UBE2C – Ubiquitin-conjugating enzyme E2 C, Homo sapiens [O00762] (entries 1 to 214 of 644)

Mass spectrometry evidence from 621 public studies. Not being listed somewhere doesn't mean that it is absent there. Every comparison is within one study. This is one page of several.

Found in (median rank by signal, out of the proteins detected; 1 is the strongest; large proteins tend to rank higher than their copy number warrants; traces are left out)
• JJN-3 cells  rank 630 of 8400 (1 study)
• SW1990 cells  rank 640 of 7000 (1 study)
• SK-MEL-239 cells  rank 630 of 4700 (1 study)
• SNU-387 cells  rank 740 of 6300 (2 studies, 21 to 1500)
• AC16 cells  rank 820 of 6500 (2 studies, 540 to 1100)
• NCI-H660 cells  rank 1000 of 9500 (1 study)
• NCI-H929 cells  rank 1000 of 8500 (1 study)
• epithelial cells  rank 600 of 2900 (1 study)
• H1299 cells  rank 1000 of 7300 (3 studies, 660 to 2300)
• HUVEC-CS cells  rank 920 of 5900 (1 study)
• UM-UC-3 cells  rank 880 of 5200 (1 study)
• A1847 cells  rank 870 of 4400 (1 study)
• ChiPS4 cells  rank 830 of 3900 (1 study)
• CCRF-CEM cells  rank 850 of 3600 (1 study)
• SCaBER cells  rank 1000 of 5400 (1 study)
• NLF cells  rank 850 of 3600 (1 study)
• triple-negative breast cancer cells  rank 680 of 2300 (1 study)
• HCC1937 cells  rank 910 of 4100 (1 study)
• trophectoderm-like cells  rank 1300 of 8600 (1 study)
• LS1034 cells  rank 1300 of 7900 (1 study)
• MO3.13 cells  rank 840 of 3200 (1 study)
• CD4+ CAR-T cells  rank 1100 of 5100 (1 study)
• neural stem cells  rank 1400 of 8400 (2 studies, 840 to 2000)
• SNU-C5 cells (Homo sapiens with Escherichia coli)  rank 1500 of 9100 (1 study)
• NT2-D1 cells  rank 1100 of 4800 (1 study)
• SNU-C5 cells  rank 1400 of 8000 (1 study)
• LUHMES cells  rank 1100 of 4700 (2 studies, 860 to 1300)
• Caki-2 cells  rank 910 of 3300 (1 study)
• MRC-5 cells  rank 960 of 3500 (1 study)
• DU145 cells  rank 1300 of 6200 (2 studies, 1100 to 1400)
• lymphoma cell lines  rank 1600 of 9100 (1 study)
• N/TERT keratinocytes  rank 1200 of 4700 (1 study)
• BeWo b30 cells  rank 1100 of 4000 (1 study)
• HMC3 cells  rank 1500 of 8100 (2 studies, 930 to 2100)
• NBL-S cells  rank 1100 of 3900 (1 study)
• GAMG cells  rank 1400 of 7000 (2 studies, 1300 to 1500)
• SK-N-BE(2)-C cells  rank 1200 of 4700 (1 study)
• MIA PaCa-2 cells  rank 1200 of 5100 (9 studies, middle half 1200 to 1600)
• HPAC cells  rank 1100 of 4300 (2 studies, 1000 to 1200)
• Panc-1 cells  rank 1300 of 5900 (6 studies, 920 to 1600)
• MOLT-16 cells  rank 1000 of 3400 (1 study)
• HPB-ALL cells  rank 1000 of 3200 (1 study)
• COR-L24 cells  rank 1600 of 8500 (1 study)
• SEM cells  rank 1600 of 8100 (1 study)
• AC16 cells (Homo sapiens with Severe acute respiratory syndrome coronavirus 2)  rank 1200 of 4400 (1 study)
• WPMY-1 cells  rank 1000 of 3100 (1 study)
• neural progenitor cells  rank 1600 of 7300 (3 studies, 1100 to 2800)
• A549 cells (Homo sapiens with Simian adenovirus Y25 with Severe acute respiratory syndrome coronavirus 2)  rank 1500 of 6400 (1 study)
• HGEK-16 gingival keratinocytes (Homo sapiens with Aggregatibacter aphrophilus with Aggregatibacter actinomycetemcomitans)  rank 1100 of 3300 (1 study)
• PLB-985 cells  rank 1400 of 5900 (1 study)
• Flp-In 293 cells  rank 1600 of 7700 (1 study)
• HEK293T cells  rank 1400 of 5500 (39 studies, middle half 1200 to 2100)
• pancreatic stellate cells  rank 1200 of 4200 (1 study)
• blastocyst  rank 1400 of 5800 (1 study)
• induced pluripotent stem cells  rank 1600 of 7200 (15 studies, middle half 1300 to 2200)
• P12-ICHIKAWA cells  rank 1100 of 3300 (1 study)
• embryoid bodies  rank 1600 of 7200 (1 study)
• MelJuSo cells  rank 1400 of 5000 (2 studies, 960 to 1800)
• NT2 cells  rank 1500 of 6100 (2 studies, 1300 to 1800)
• telencephalic organoids  rank 1500 of 5900 (1 study)
• Huh7 cells (Homo sapiens with Poliovirus)  rank 830 of 1800 (1 study)
• BxPC-3 cells  rank 980 of 2400 (1 study)
• 143B cells  rank 1400 of 4500 (1 study)
• OECM-1 cells  rank 1700 of 6700 (1 study)
• A375 cells  rank 1600 of 6100 (9 studies, middle half 1200 to 2000)
• ALL-SIL cells  rank 1200 of 3300 (1 study)
• A2780 cells  rank 1800 of 7600 (2 studies, 1700 to 1900)
• iPSC-derived cardiomyocyte differentiation culture  rank 1400 of 4400 (1 study)
• Mast97 cells  rank 1900 of 8700 (1 study)
• MAST109 cells  rank 1900 of 8700 (1 study)
• HGEK-16 gingival keratinocytes  rank 1200 of 3100 (1 study)
• U-87 MG cells  rank 1900 of 7900 (2 studies, 1300 to 2500)
• OE33 cells  rank 1600 of 5500 (1 study)
• NCI-H1650 cells  rank 1200 of 3300 (1 study)
• EGI-1 cells  rank 1600 of 5800 (1 study)
• PC-3 cells  rank 1800 of 6900 (7 studies, 1300 to 2600)
• 786-O cells  rank 940 of 1900 (2 studies, 890 to 1000)
• HEK293 Flp-In cells  rank 2000 of 8400 (1 study)
• A549-ACE2 cells  rank 1600 of 5400 (2 studies, 1100 to 2100)
• HaCaT cells  rank 1900 of 7100 (4 studies, 960 to 3200)
• MDA-MB-231 cells  rank 1500 of 4700 (29 studies, middle half 1300 to 2100)
• SIG-M5 cells  rank 1700 of 5800 (1 study)
• Caki-1 cells  rank 1200 of 2800 (2 studies, 1100 to 1200)
• HCT-15 cells  rank 1700 of 5900 (2 studies, 360 to 3100)
• MD55A3 cells  rank 2000 of 7700 (1 study)
• K029A cells  rank 1800 of 6300 (1 study)
• SW480 cells  rank 1900 of 6900 (7 studies, 790 to 4800)
• DLD-1 cells  rank 2200 of 8900 (3 studies, 1800 to 3200)
• MDA-MB-436 cells  rank 930 of 1600 (1 study)
• HPDE cells  rank 1200 of 2500 (1 study)
• SaOS-2 cells  rank 1900 of 7000 (1 study)
• Huh7 cells  rank 2000 of 7300 (8 studies, middle half 1200 to 3400)
• IMR-32 cells  rank 1300 of 3200 (1 study)
• HFE145 cells  rank 1100 of 2400 (1 study)
• H1975 cells  rank 1300 of 3000 (1 study)
• Ramos cells  rank 1600 of 4500 (3 studies, 1400 to 2100)
• OMM2.5 cells  rank 1400 of 3400 (1 study)
• Huh-7 Lunet cells  rank 1200 of 2700 (1 study)
• SK-MEL-2 cells  rank 1900 of 6600 (1 study)
• H9 embryonic stem cells  rank 1600 of 4600 (1 study)
• AsPC-1 cells  rank 1700 of 5300 (2 studies, 1300 to 2200)
• urothelial tumor cells  rank 1400 of 3700 (1 study)
• T47D cells  rank 1600 of 4300 (8 studies, middle half 1200 to 2700)
• HGEK-16 gingival keratinocytes (Homo sapiens with Aggregatibacter aphrophilus)  rank 1400 of 3300 (1 study)
• A549-ACE2 cells (Homo sapiens with Severe acute respiratory syndrome coronavirus 2)  rank 1800 of 5400 (2 studies, 1300 to 2200)
• SW620 cells  rank 2000 of 6800 (3 studies, 1600 to 2400)
• SKOV3-IP1 cells  rank 1900 of 6300 (1 study)
• TIG-3 cells  rank 2000 of 6700 (1 study)
• LN-229 cells  rank 1300 of 2900 (1 study)
• T-ALL cells  rank 2100 of 7500 (1 study)
• head and neck squamous cell carcinoma tumor  rank 2400 of 9200 (1 study)
• Hs 766T cells  rank 1200 of 2400 (2 studies, 1100 to 1400)
• LP-1 cells  rank 2200 of 8100 (1 study)
• MDA-MB-415 cells  rank 1600 of 4000 (1 study)
• Huh7 xenograft tumor (Homo sapiens with Mus musculus)  rank 1600 of 4400 (1 study)
• 22Rv1 cells  rank 1900 of 6000 (5 studies, 1800 to 2300)
• ACHN cells  rank 1500 of 3400 (1 study)
• RD cells  rank 2200 of 7700 (2 studies, 1300 to 3100)
• C-33 A cells  rank 920 of 1400 (1 study)
• LOUCY cells  rank 1500 of 3600 (1 study)
• LN-18 cells  rank 1200 of 2300 (1 study)
• PNT1A cells  rank 1800 of 5300 (1 study)
• U2OS cells  rank 2000 of 6500 (14 studies, middle half 1400 to 2400)
• GSC456 glioblastoma stem cells  rank 2100 of 7000 (1 study)
• HBEC3-KT cells  rank 1700 of 4600 (1 study)
• SUIT-2 cells  rank 1200 of 2300 (2 studies, 1000 to 1400)
• HEK293 cells  rank 2000 of 6400 (35 studies, middle half 1400 to 2600)
• HK-2 cells (Homo sapiens with Severe acute respiratory syndrome coronavirus 2)  rank 1700 of 4300 (1 study)
• JSQ-3 cells  rank 1500 of 3300 (1 study)
• embryonic stem cells  rank 2200 of 7200 (5 studies, 1000 to 3000)
• SK-N-BE(2) cells (Homo sapiens with Human alphaherpesvirus 3)  rank 2000 of 5600 (1 study)
• HT-29 cells  rank 2300 of 7500 (5 studies, 1500 to 3100)
• KM12C cells  rank 2200 of 6800 (1 study)
• colon cancer cells  rank 2100 of 6100 (1 study)
• PEER cells  rank 1500 of 3400 (1 study)
• H441 cells  rank 2300 of 7700 (2 studies, 1500 to 3200)
• T24 cells  rank 1800 of 4400 (4 studies, 450 to 2500)
• HGEK-16 gingival keratinocytes (Homo sapiens with Aggregatibacter actinomycetemcomitans)  rank 1500 of 3300 (1 study)
• OPM-2 cells  rank 2400 of 8100 (1 study)
• stem cell-derived cerebral organoids  rank 2000 of 5600 (1 study)
• ML-2 cells  rank 2100 of 5800 (1 study)
• Kasumi-1 cells  rank 2100 of 5900 (1 study)
• SQ20B cells  rank 1500 of 3200 (1 study)
• NCI-H23 cells  rank 2000 of 5400 (2 studies, 1300 to 2700)
• Hs 578T cells  rank 2000 of 5500 (1 study)
• MCF-7 cells  rank 2000 of 5200 (24 studies, middle half 1500 to 2700)
• BT-474 cells  rank 2100 of 6100 (3 studies, 1800 to 2600)
• cultured cancer cells  rank 2500 of 8300 (1 study)
• HFFF-TERT fibroblasts (Homo sapiens with Vaccinia virus)  rank 2300 of 6900 (2 studies, 2000 to 2600)
• RPTEC/TERT1 cells  rank 1600 of 3300 (2 studies, 1400 to 1800)
• T-REx-293 cells  rank 2300 of 7100 (2 studies, 1700 to 3000)
• SK-BR-3 cells  rank 2100 of 5600 (3 studies, 1700 to 3500)
• A431/CCKBR cells  rank 1700 of 3500 (1 study)
• 293T cells (Homo sapiens with Severe acute respiratory syndrome coronavirus 2)  rank 2400 of 7600 (1 study)
• THP-1 cells  rank 2200 of 6000 (7 studies, 1300 to 3400)
• HL-60 cells  rank 2100 of 5700 (3 studies, 2100 to 3900)
• iPS cells  rank 1700 of 3800 (4 studies, 1000 to 2200)
• KYSE-270 cells  rank 2600 of 8300 (1 study)
• A549-ACE2 cells (Homo sapiens with Severe acute respiratory syndrome-related coronavirus)  rank 2100 of 5700 (1 study)
• HMEC-1 cells  rank 1600 of 3300 (1 study)
• BE(2)-C cells  rank 2100 of 5400 (2 studies, 1200 to 3100)
• MOLM-13 cells  rank 2300 of 6600 (2 studies, 2200 to 2400)
• HEK293A cells  rank 1900 of 4400 (1 study)
• EA.hy926 cells  rank 2500 of 7900 (2 studies, 2100 to 3000)
• OVCAR-8 cells  rank 2300 of 6300 (2 studies, 2200 to 2400)
• HaCaT cells (Homo sapiens with Human alphaherpesvirus 1)  rank 2200 of 5800 (1 study)
• Capan-2 cells  rank 1400 of 2400 (3 studies, 820 to 3100)
• MOLT-4 cells  rank 2200 of 5600 (2 studies, 2100 to 2200)
• MDA-MB-468 cells  rank 2200 of 5600 (3 studies, 1800 to 3900)
• NB1 cells  rank 2700 of 8300 (2 studies, 1600 to 3800)
• HCT116 cells  rank 2200 of 5400 (29 studies, middle half 1500 to 2800)
• BEAS-2B cells  rank 2100 of 5200 (2 studies, 850 to 3400)
• Huh7 cells (Homo sapiens with Severe acute respiratory syndrome coronavirus 2)  rank 2600 of 7600 (1 study)
• A431 cells  rank 2000 of 4400 (3 studies, 860 to 3700)
• dermal microvascular endothelial cells  rank 2500 of 6700 (2 studies, 550 to 4400)
• cancer cell lines  rank 2500 of 6900 (2 studies, 1400 to 3700)
• HPAF-II cells  rank 1900 of 3800 (2 studies, 1100 to 2700)
• H4 cells  rank 2200 of 5100 (1 study)
• RCC4 cells  rank 2400 of 6300 (1 study)
• brain microvascular endothelial cells  rank 2300 of 5900 (2 studies, 1800 to 2900)
• 293T cells  rank 2200 of 5400 (2 studies, 2100 to 2400)
• LS174T cells  rank 1800 of 3500 (1 study)
• A375R cells  rank 2300 of 5600 (1 study)
• KM12 cells  rank 2500 of 6700 (1 study)
• Caco-2 cells  rank 2200 of 5200 (5 studies, 740 to 2800)
• Ewing sarcoma cells  rank 2600 of 7300 (1 study)
• Mono-Mac-6 cells  rank 2400 of 6000 (1 study)
• HFFF-TERT fibroblasts  rank 2600 of 6900 (2 studies, 2100 to 3100)
• KCNR cells  rank 2900 of 8700 (1 study)
• Jurkat cells  rank 2300 of 5600 (11 studies, middle half 1800 to 3700)
• SeAx cells  rank 1800 of 3500 (1 study)
• PANC-1 and stellate cell co-culture  rank 1500 of 2200 (1 study)
• naive pluripotent stem cells  rank 2100 of 4300 (1 study)
• AGS cells  rank 2300 of 5300 (3 studies, 1300 to 3300)
• GP2d cells  rank 2500 of 6200 (1 study)
• prostate cancer cells  rank 2700 of 7100 (3 studies, 320 to 3700)
• Merkel cell carcinoma xenograft tumor (Homo sapiens with Mus musculus)  rank 3300 of 11000 (1 study)
• EBC-1 cells  rank 2300 of 5000 (2 studies, 1900 to 2600)
• MKN45 cells  rank 1600 of 2400 (1 study)
• WM-266-4 cells  rank 1600 of 2500 (1 study)
• urothelial tumoroids  rank 2000 of 3800 (1 study)
• CD8+ T cells  rank 1800 of 2900 (1 study)
• A549 cells  rank 2600 of 6400 (17 studies, middle half 2000 to 3300)
• SUM159PT cells  rank 2400 of 5500 (3 studies, 1900 to 2700)
• LNCaP AI cells  rank 2700 of 6700 (1 study)
• SH-SY5Y cells  rank 2900 of 7500 (12 studies, middle half 2000 to 3600)
• 2102Ep cells  rank 1900 of 3200 (1 study)
• MM.1S cells  rank 2700 of 6800 (5 studies, 1600 to 3400)
• BT-549 cells  rank 2600 of 6100 (2 studies, 2300 to 2800)
• pluripotent stem cells  rank 2500 of 5600 (1 study)
• neuroblastoma cells  rank 2100 of 3800 (1 study)
• SCC61 cells  rank 1900 of 3300 (1 study)
• CHME3 cells  rank 2000 of 3800 (1 study)
• OCI-Ly1 cells  rank 3000 of 7900 (1 study)